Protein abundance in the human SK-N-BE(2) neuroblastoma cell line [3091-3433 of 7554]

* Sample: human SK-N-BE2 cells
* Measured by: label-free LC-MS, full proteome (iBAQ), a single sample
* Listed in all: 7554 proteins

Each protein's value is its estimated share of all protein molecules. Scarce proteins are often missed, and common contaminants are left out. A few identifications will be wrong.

Lysocardiolipin acyltransferase 1 (LCLAT1): 27 ppm; Ribonuclease P protein subunit p29 (POP4): 27 ppm; Intermembrane lipid transfer protein VPS13C (VPS13C): 27 ppm; Myocyte-specific enhancer factor 2D (MEF2D): 27 ppm; DNA polymerase delta subunit 3 (POLD3): 27 ppm; Multivesicular body subunit 12A (MVB12A): 27 ppm; Atlastin-1 (ATL1): 27 ppm; RNA-binding protein 27 (RBM27): 27 ppm; Phosducin-like protein 3 (PDCL3): 27 ppm; Plexin-B2 (PLXNB2): 27 ppm; Cytosolic 5'-nucleotidase 1A (NT5C1A): 27 ppm; rRNA methyltransferase 3, mitochondrial (MRM3): 27 ppm; rRNA-processing protein UTP23 homolog (UTP23): 27 ppm; Leucine carboxyl methyltransferase 1 (LCMT1): 27 ppm; MICOS complex subunit MIC26 (APOO): 27 ppm; Nucleolar GTP-binding protein 2 (GNL2): 27 ppm; E3 ubiquitin-protein ligase ARIH2 (ARIH2): 27 ppm; Phosphatidylinositol-3,5-bisphosphate 3-phosphatase MTMR6 (MTMR6): 27 ppm; Valine--tRNA ligase, mitochondrial (VARS2): 27 ppm; Mismatch repair endonuclease PMS2 (PMS2): 27 ppm; Kinesin light chain 4 (KLC4): 27 ppm; Ubiquitin-associated domain-containing protein 2 (UBAC2): 27 ppm; Small COPII coat GTPase SAR1B (SAR1B): 27 ppm; Neurogranin (NRGN): 27 ppm; General transcription factor 3C polypeptide 2 (GTF3C2): 27 ppm; Type-1 angiotensin II receptor-associated protein (AGTRAP): 27 ppm; RING finger protein unkempt homolog (UNK): 27 ppm; Homeobox-containing protein 1 (HMBOX1): 27 ppm; Zinc finger protein 330 (ZNF330): 27 ppm; EARP and GARP complex-interacting protein 1 (EIPR1): 27 ppm.
FK506-binding protein 15 (FKBP15): 27 ppm; ATP-dependent zinc metalloprotease YME1L1 (YME1L1): 27 ppm; DNA-directed RNA polymerase III subunit RPC3 (POLR3C): 27 ppm; U5 small nuclear ribonucleoprotein TSSC4 (TSSC4): 27 ppm; Transmembrane protein 70, mitochondrial (TMEM70): 27 ppm; Abasic site processing protein HMCES (HMCES): 27 ppm; Endoplasmic reticulum protein SC65 (P3H4): 27 ppm; Alpha-N-acetylgalactosaminidase (NAGA): 27 ppm; Vesicular inhibitory amino acid transporter (SLC32A1): 27 ppm; Lysine-specific demethylase 4B (KDM4B): 27 ppm; Pre-mRNA-splicing regulator WTAP (WTAP): 27 ppm; Mitochondrial genome maintenance exonuclease 1 (MGME1): 27 ppm; Protein Njmu-R1 (C17orf75): 27 ppm; Inactive hydroxysteroid dehydrogenase-like protein 1 (HSDL1): 27 ppm; Multiple inositol polyphosphate phosphatase 1 (MINPP1): 27 ppm; Acid ceramidase (ASAH1): 27 ppm; Squalene synthase (FDFT1): 27 ppm; Striatin (STRN): 27 ppm; Small subunit processome component 20 homolog (UTP20): 26 ppm; Tudor-interacting repair regulator protein (NUDT16L1): 26 ppm; Deoxyribonuclease-2-alpha (DNASE2): 26 ppm; SURP and G-patch domain-containing protein 2 (SUGP2): 26 ppm; Protein canopy homolog 3 (CNPY3): 26 ppm; Golgin subfamily A member 7 (GOLGA7): 26 ppm; Serine/threonine-protein kinase TBK1 (TBK1): 26 ppm; Telomere-associated protein RIF1 (RIF1): 26 ppm; Ubiquitin carboxyl-terminal hydrolase 3 (USP3): 26 ppm; Signal transducer and activator of transcription 5B (STAT5B): 26 ppm; tRNA-splicing endonuclease subunit Sen54 (TSEN54): 26 ppm; D-aminoacyl-tRNA deacylase 1 (DTD1): 26 ppm.
Pseudouridylate synthase RPUSD2 (RPUSD2): 26 ppm; Equilibrative nucleoside transporter 1 (SLC29A1): 26 ppm; Synaptosomal-associated protein 25 (SNAP25): 26 ppm; Disks large-associated protein 4 (DLGAP4): 26 ppm; Tetratricopeptide repeat protein 5 (TTC5): 26 ppm; Protein prenyltransferase alpha subunit repeat-containing protein 1 (PTAR1): 26 ppm; Pleckstrin homology-like domain family A member 3 (PHLDA3): 26 ppm; Zinc finger MIZ domain-containing protein 2 (ZMIZ2): 26 ppm; Protein cholesin (CHLSN): 26 ppm; Acylphosphatase-2 (ACYP2): 26 ppm; Phosphoribosyltransferase domain-containing protein 1 (PRTFDC1): 26 ppm; Plexin-A1 (PLXNA1): 26 ppm; Nucleolar protein 58 (NOP58): 26 ppm; Cytosolic iron-sulfur assembly component 2A (CIAO2A): 26 ppm; Microtubule cross-linking factor 3 (MTCL3): 26 ppm; Denticleless protein homolog (DTL): 26 ppm; CDK-activating kinase assembly factor MAT1 (MNAT1): 26 ppm; Unconventional myosin-Ig (MYO1G): 26 ppm; E3 ubiquitin-protein ligase RNF113A (RNF113A): 26 ppm; Mitoferrin-1 (SLC25A37): 26 ppm; Xaa-Arg dipeptidase (PM20D2): 26 ppm; SH2/SH3 adapter protein NCK1 (NCK1): 26 ppm; Ubiquitin-conjugating enzyme E2 R1 (CDC34): 26 ppm; Glutamate-rich WD repeat-containing protein 1 (GRWD1): 26 ppm; Serine hydrolase RBBP9 (RBBP9): 26 ppm; Adenosine 5'-monophosphoramidase HINT3 (HINT3): 26 ppm; E3 ubiquitin-protein ligase UBR5 (UBR5): 26 ppm; Serine/threonine-protein kinase TAO3 (TAOK3): 26 ppm; Sin3 histone deacetylase corepressor complex component SDS3 (SUDS3): 26 ppm; Target of EGR1 protein 1 (TOE1): 26 ppm.
Myeloid differentiation primary response protein MyD88 (MYD88): 26 ppm; Genetic suppressor element 1 (GSE1): 26 ppm; Deoxyribonuclease TATDN1 (TATDN1): 26 ppm; Single-stranded DNA-binding protein 2 (SSBP2): 26 ppm; Synaptic vesicle glycoprotein 2A (SV2A): 26 ppm; Formin-binding protein 4 (FNBP4): 26 ppm; Probable E3 ubiquitin-protein ligase IRF2BPL (IRF2BPL): 26 ppm; TSC22 domain family protein 4 (TSC22D4): 26 ppm; Protein-lysine N-trimethyltransferase SMYD5 (SMYD5): 26 ppm; Serine-protein kinase ATM (ATM): 26 ppm; Splicing factor, suppressor of white-apricot homolog (SFSWAP): 26 ppm; Endonuclease domain-containing 1 protein (ENDOD1): 26 ppm; Beta-synuclein (SNCB/SNCA): 26 ppm; N(6)-adenosine-methyltransferase non-catalytic subunit METTL14 (METTL14): 26 ppm; Mitochondrial ribonuclease P catalytic subunit (PRORP): 26 ppm; Src homology 2 domain containing F (SHF): 26 ppm; Cdc42 effector protein 4 (CDC42EP4): 26 ppm; Nicotinate phosphoribosyltransferase (NAPRT): 26 ppm; Leucine-rich repeat flightless-interacting protein 2 (LRRFIP2): 25 ppm; FH1/FH2 domain-containing protein 1 (FHOD1): 25 ppm; GPI-anchor transamidase component PIGT (PIGT): 25 ppm; Dihydroorotate dehydrogenase (quinone), mitochondrial (DHODH): 25 ppm; tRNA-dihydrouridine(47) synthase [NAD(P)(+)]-like (DUS3L): 25 ppm; Chaperone Ric-8A (RIC8A): 25 ppm; Pyridoxine-5'-phosphate oxidase (PNPO): 25 ppm; RNA N(6)-adenosine-methyltransferase METTL16 (METTL16): 25 ppm; Transmembrane protein 245 (TMEM245): 25 ppm; Zinc transporter ZIP11 (SLC39A11): 25 ppm; F-box/LRR-repeat protein 18 (FBXL18): 25 ppm; Activating signal cointegrator 1 (TRIP4): 25 ppm.
Vacuolar protein-sorting-associated protein 25 (VPS25): 25 ppm; Vacuolar protein sorting-associated protein 37A (VPS37A): 25 ppm; Guanine nucleotide-exchange factor SEC12 (PREB): 25 ppm; E3 ubiquitin-protein ligase LRSAM1 (LRSAM1): 25 ppm; Cell adhesion molecule 2 (CADM2): 25 ppm; 28S rRNA (cytosine-C(5))-methyltransferase (NSUN5): 25 ppm; NADH dehydrogenase [ubiquinone] 1 subunit C2 (NDUFC2/NDUFC2-KCTD14): 25 ppm; Replication protein A 32 kDa subunit (RPA2): 25 ppm; DNA-directed RNA polymerase III subunit RPC2 (POLR3B): 25 ppm; Pre-mRNA-splicing factor ATP-dependent RNA helicase PRP16 (DHX38): 25 ppm; Serine/threonine-protein phosphatase 6 regulatory subunit 2 (PPP6R2): 25 ppm; Cleavage and polyadenylation specificity factor subunit 4 (CPSF4): 25 ppm; Limbic system-associated membrane protein (LSAMP): 25 ppm; WD repeat and FYVE domain-containing protein 1 (WDFY1): 25 ppm; Sedoheptulokinase (SHPK): 25 ppm; Negative elongation factor E (NELFE): 25 ppm; Peptidyl-prolyl cis-trans isomerase FKBP7 (FKBP7): 25 ppm; Transcription factor GATA-4 (GATA4): 25 ppm; Lysophosphatidylcholine acyltransferase 1 (LPCAT1): 25 ppm; Guanine nucleotide-binding protein G(I)/G(S)/G(O) subunit gamma-10 (GNG10): 25 ppm; Coiled-coil domain-containing protein 12 (CCDC12): 25 ppm; Protein disulfide-isomerase TMX3 (TMX3): 25 ppm; Chromobox protein homolog 3 (CBX3): 25 ppm; Tyrosyl-DNA phosphodiesterase 2 (TDP2): 25 ppm; Small ribosomal subunit protein bS6m (MRPS6): 25 ppm; DNA fragmentation factor subunit alpha (DFFA): 25 ppm; Leucine zipper transcription factor-like protein 1 (LZTFL1): 25 ppm; Mitogen-activated protein kinase kinase kinase 2 (MAP3K2): 25 ppm; WD repeat-containing protein 70 (WDR70): 25 ppm; Complex I assembly factor TIMMDC1, mitochondrial (TIMMDC1): 25 ppm.
Kinetochore-associated protein 1 (KNTC1): 25 ppm; mRNA-capping enzyme (RNGTT): 25 ppm; Protein MON2 homolog (MON2): 25 ppm; Protein KRI1 homolog (KRI1): 25 ppm; Zinc finger CCCH domain-containing protein 11A (ZC3H11A): 25 ppm; Transcription initiation factor TFIID subunit 4 (TAF4): 25 ppm; Cytotoxic granule associated RNA binding protein TIA1 (TIA1): 25 ppm; Girdin (CCDC88A): 25 ppm; tRNA (guanine(10)-N(2))-methyltransferase TRMT11 (TRMT11): 25 ppm; Proteasome subunit beta type-8 (PSMB8): 25 ppm; Protein sel-1 homolog 1 (SEL1L): 25 ppm; Dolichyl-diphosphooligosaccharide--protein glycosyltransferase subunit TUSC3 (TUSC3): 25 ppm; Geranylgeranyl transferase type-2 subunit beta (RABGGTB): 25 ppm; Protein SAAL1 (SAAL1): 25 ppm; Dihydroxyacetone phosphate acyltransferase (GNPAT): 25 ppm; Thiosulfate sulfurtransferase (TST): 25 ppm; Methylmalonyl-CoA mutase, mitochondrial (MMUT): 25 ppm; C2 domain-containing protein 5 (C2CD5): 25 ppm; Transcription initiation factor TFIID subunit 6 (TAF6): 25 ppm; Splicing regulator ARVCF (ARVCF): 25 ppm; Single-stranded DNA-binding protein 3 (SSBP3): 24 ppm; Lysosomal thioesterase PPT2 (PPT2): 24 ppm; Putative lipid scramblase CLPTM1 (CLPTM1): 24 ppm; UPF0598 protein C8orf82 (C8orf82): 24 ppm; DNA polymerase alpha catalytic subunit (POLA1): 24 ppm; Voltage-dependent calcium channel subunit alpha-2/delta-2 (CACNA2D2): 24 ppm; Aprataxin (APTX): 24 ppm; rRNA methyltransferase 1, mitochondrial (MRM1): 24 ppm; Secernin-3 (SCRN3): 24 ppm; Importin-13 (IPO13): 24 ppm.
DNA/RNA-binding protein KIN17 (KIN): 24 ppm; Fructose-2,6-bisphosphatase TIGAR (TIGAR): 24 ppm; U3 small nucleolar RNA-interacting protein 2 (RRP9): 24 ppm; Vesicle-associated membrane protein 5 (VAMP5): 24 ppm; Upstream stimulatory factor 2 (USF2): 24 ppm; Dehydrogenase/reductase SDR family member 4 (DHRS4): 24 ppm; Huntingtin-interacting protein 1 (HIP1): 24 ppm; Cullin-associated NEDD8-dissociated protein 2 (CAND2): 24 ppm; TRAF-type zinc finger domain-containing protein 1 (TRAFD1): 24 ppm; Ribosomal RNA processing protein 1 homolog A (RRP1): 24 ppm; Uncharacterized protein CXorf38 (CXorf38): 24 ppm; Anaphase-promoting complex subunit 4 (ANAPC4): 24 ppm; BLOC-1-related complex subunit 6 (BORCS6): 24 ppm; Deoxyribose-phosphate aldolase (DERA): 24 ppm; Nuclear factor NF-kappa-B p100 subunit (NFKB2): 24 ppm; Serine/arginine repetitive matrix protein 1 (SRRM1): 24 ppm; Muscleblind-like protein 2 (MBNL2): 24 ppm; Thioredoxin-related transmembrane protein 4 (TMX4): 24 ppm; Kinesin light chain 2 (KLC2): 24 ppm; Electron transfer flavoprotein-ubiquinone oxidoreductase, mitochondrial (ETFDH): 24 ppm; Biogenesis of lysosome-related organelles complex 1 subunit 1 (BLOC1S1): 24 ppm; LIM and calponin homology domains-containing protein 1 (LIMCH1): 24 ppm; Integrator complex subunit 13 (INTS13): 24 ppm; Peroxisomal trans-2-enoyl-CoA reductase (PECR): 24 ppm; MICOS complex subunit MIC13 (MICOS13): 24 ppm; Integrin alpha-5 (ITGA5): 24 ppm; Homeobox protein cut-like 1 (CUX1): 24 ppm; Kelch-like protein 6 (KLHL6): 24 ppm; A-kinase anchor protein 8-like (AKAP8L): 24 ppm; Nuclear receptor subfamily 2 group F member 6 (NR2F6): 24 ppm.
Prostaglandin reductase 1 (PTGR1): 24 ppm; 45 kDa calcium-binding protein (SDF4): 24 ppm; ADP-ribosylation factor GTPase-activating protein 1 (ARFGAP1): 24 ppm; ATP-dependent RNA helicase DDX24 (DDX24): 24 ppm; Nucleolar MIF4G domain-containing protein 1 (NOM1): 24 ppm; AP2-associated protein kinase 1 (AAK1): 24 ppm; Exportin-6 (XPO6): 24 ppm; Peroxisomal targeting signal 1 receptor (PEX5): 24 ppm; Large ribosomal subunit protein bL28m (MRPL28): 24 ppm; TNFAIP3-interacting protein 1 (TNIP1): 24 ppm; Death domain-associated protein 6 (DAXX): 24 ppm; Oxidoreductase NAD-binding domain-containing protein 1 (OXNAD1): 24 ppm; Actin-binding protein WASF2 (WASF2): 24 ppm; Leucine-rich repeat and calponin homology domain-containing protein 2 (LRCH2): 24 ppm; CDK2-associated and cullin domain-containing protein 1 (CACUL1): 24 ppm; Cleavage and polyadenylation specificity factor subunit 2 (CPSF2): 24 ppm; Striatin-interacting protein 1 (STRIP1): 24 ppm; Geminin (GMNN): 24 ppm; TGF-beta-activated kinase 1 and MAP3K7-binding protein 1 (TAB1): 24 ppm; Threonine synthase-like 1 (THNSL1): 23 ppm; Serine hydroxymethyltransferase, cytosolic (SHMT1): 23 ppm; Guanidinoacetate N-methyltransferase (GAMT): 23 ppm; WD repeat-containing protein 44 (WDR44): 23 ppm; EGF domain-specific O-linked N-acetylglucosamine transferase (EOGT): 23 ppm; Unconventional myosin-Ic (MYO1C): 23 ppm; Insulinoma-associated protein 2 (INSM2): 23 ppm; Histone deacetylase 3 (HDAC3): 23 ppm; Splicing factor YJU2 (YJU2): 23 ppm; Long-chain fatty acid transport protein 4 (SLC27A4): 23 ppm; WD repeat-containing protein 82 (WDR82): 23 ppm.
Egl nine homolog 1 (EGLN1): 23 ppm; IQ motif and SEC7 domain-containing protein 1 (IQSEC1): 23 ppm; Ras-related protein Rab-9A (RAB9A): 23 ppm; Conserved oligomeric Golgi complex subunit 1 (COG1): 23 ppm; NF-kappa-B essential modulator (IKBKG): 23 ppm; Activating signal cointegrator 1 complex subunit 3 (ASCC3): 23 ppm; Kynurenine--oxoglutarate transaminase 1 (KYAT1): 23 ppm; Epidermal growth factor receptor substrate 15 (EPS15): 23 ppm; Unconventional prefoldin RPB5 interactor 1 (URI1): 23 ppm; RNA helicase aquarius (AQR): 23 ppm; RNA-binding protein Nova-2 (NOVA2): 23 ppm; Cyclin-T1 (CCNT1): 23 ppm; Opioid growth factor receptor (OGFR): 23 ppm; Ribosyldihydronicotinamide dehydrogenase [quinone] (NQO2): 23 ppm; TOM1-like protein 1 (TOM1L1): 23 ppm; Serine/threonine-protein kinase tousled-like 2 (TLK2): 23 ppm; Mediator of RNA polymerase II transcription subunit 17 (MED17): 23 ppm; CD320 antigen (CD320): 23 ppm; Coronin-2A (CORO2A): 23 ppm; mRNA-decapping enzyme 1A (DCP1A): 23 ppm; Phosphatidylserine synthase 1 (PTDSS1): 23 ppm; Polynucleotide 5'-hydroxyl-kinase NOL9 (NOL9): 23 ppm; Protein DPCD (DPCD): 23 ppm; Midasin (MDN1): 23 ppm; Thymidylate synthase (TYMS): 23 ppm; Aladin (AAAS): 23 ppm; Alanine aminotransferase 2 (GPT2): 23 ppm; Telomere length regulation protein TEL2 homolog (TELO2): 23 ppm; ADP-ribosylation factor-like protein 1 (ARL1): 23 ppm; Vacuolar protein sorting-associated protein 51 homolog (VPS51): 23 ppm.
Collagen alpha-1(VI) chain (COL6A1): 23 ppm; Testis-expressed protein 10 (TEX10): 23 ppm; Zinc finger protein 346 (ZNF346): 23 ppm; Actin-related protein 10 (ACTR10): 23 ppm; Propionyl-CoA carboxylase beta chain, mitochondrial (PCCB): 23 ppm; INO80 complex subunit E (INO80E): 23 ppm; 17S U2 SnRNP complex component HTATSF1 (HTATSF1): 23 ppm; Zinc finger C3HC-type protein 1 (ZC3HC1): 23 ppm; tRNA 2'-phosphotransferase 1 (TRPT1): 23 ppm; Glycogen [starch] synthase, muscle (GYS1): 23 ppm; Integrator complex subunit 11 (INTS11): 23 ppm; Butyrophilin subfamily 2 member A1 (BTN2A1): 23 ppm; Zinc finger CCCH domain-containing protein 18 (ZC3H18): 23 ppm; Vasorin (VASN): 23 ppm; FAST kinase domain-containing protein 5, mitochondrial (FASTKD5): 23 ppm; Acylphosphatase-1 (ACYP1): 23 ppm; Armadillo repeat-containing protein 10 (ARMC10): 23 ppm; Zinc finger protein-like 1 (ZFPL1): 23 ppm; Eukaryotic elongation factor 2 kinase (EEF2K): 23 ppm; Gamma-tubulin complex component 4 (TUBGCP4): 22 ppm; DNA-binding protein Ikaros (IKZF1): 22 ppm; Zinc finger CCHC domain-containing protein 2 (ZCCHC2): 22 ppm; Glucocorticoid modulatory element-binding protein 2 (GMEB2): 22 ppm; Integrin beta-5 (ITGB5): 22 ppm; SH3 domain-containing kinase-binding protein 1 (SH3KBP1): 22 ppm; Kinesin-like protein KIF3B (KIF3B): 22 ppm; [Pyruvate dehydrogenase (acetyl-transferring)] kinase isozyme 1, mitochondrial (PDK1): 22 ppm; Ubiquinone biosynthesis monooxygenase COQ6, mitochondrial (COQ6): 22 ppm; Endothelin-converting enzyme 1 (ECE1): 22 ppm; Periphilin-1 (PPHLN1): 22 ppm.
Mitochondrial ribosome-associated GTPase 1 (MTG1): 22 ppm; Ribosome-releasing factor 2, mitochondrial (GFM2): 22 ppm; Protein CIP2A (CIP2A): 22 ppm; COMM domain-containing protein 9 (COMMD9): 22 ppm; Short-chain specific acyl-CoA dehydrogenase, mitochondrial (ACADS): 22 ppm; Antigen peptide transporter 1 (TAP1): 22 ppm; BAR/IMD domain-containing adapter protein 2 (BAIAP2): 22 ppm; SAFB-like transcription modulator (SLTM): 22 ppm; UDP-N-acetylhexosamine pyrophosphorylase-like protein 1 (UAP1L1): 22 ppm; Rac GTPase-activating protein 1 (RACGAP1): 22 ppm; Transcriptional adapter 1 (TADA1): 22 ppm; Geranylgeranyl transferase type-1 subunit beta (PGGT1B): 22 ppm; Guanine nucleotide-binding protein-like 3-like protein (GNL3L): 22 ppm; Ribonuclease H2 subunit B (RNASEH2B): 22 ppm; Isoamyl acetate-hydrolyzing esterase 1 homolog (IAH1): 22 ppm; Integrator complex subunit 12 (INTS12): 22 ppm; GPI-anchor transamidase component PIGS (PIGS): 22 ppm; Cyclin-H (CCNH): 22 ppm; Protein regulator of cytokinesis 1 (PRC1): 22 ppm; Helicase SRCAP (SRCAP): 22 ppm; Interferon regulatory factor 2-binding protein 1 (IRF2BP1): 22 ppm; Choline/ethanolamine transporter FLVCR1 (FLVCR1): 22 ppm; Retinol dehydrogenase 14 (RDH14): 22 ppm; Centrosomal protein of 97 kDa (CEP97): 22 ppm; Nucleoporin SEH1 (SEH1L): 22 ppm; Nuclear pore complex protein Nup107 (NUP107): 22 ppm; Histone deacetylase 4 (HDAC4): 22 ppm; tRNA (uracil-5-)-methyltransferase homolog A (TRMT2A): 22 ppm; Cdc42-interacting protein 4 (TRIP10): 22 ppm; Uncharacterized protein C1orf50 (C1orf50): 22 ppm.
Laminin subunit gamma-1 (LAMC1): 22 ppm; SPRY domain-containing protein 4 (SPRYD4): 22 ppm; Spastin (SPAST): 22 ppm; RISC-loading complex subunit TARBP2 (TARBP2): 22 ppm; Sorting nexin-17 (SNX17): 22 ppm; Cullin-4B (CUL4B): 22 ppm; Roundabout homolog 1 (ROBO1): 22 ppm; Propionyl-CoA carboxylase alpha chain, mitochondrial (PCCA): 22 ppm; Cilia- and flagella-associated protein 298 (CFAP298): 22 ppm; MIF4G domain-containing protein (MIF4GD): 22 ppm; Transcriptional enhancer factor TEF-1 (TEAD1/TEAD4): 22 ppm; GDP-mannose 4,6 dehydratase (GMDS): 22 ppm; Alpha-1,6-mannosyl-glycoprotein 2-beta-N-acetylglucosaminyltransferase (MGAT2): 22 ppm.